# ITPR2 (Inositol 1,4,5-trisphosphate-gated calcium channel ITPR2), Bos taurus [Q8WN96]

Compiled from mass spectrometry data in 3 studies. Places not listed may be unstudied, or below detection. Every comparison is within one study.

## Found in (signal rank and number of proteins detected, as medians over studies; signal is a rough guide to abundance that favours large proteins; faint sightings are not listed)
  milk somatic cells; #550 of 1500 (1 study)
  arcuate nucleus; #1600 of 4300 (1 study)
  granulosa cells; #2400 of 4100 (1 study)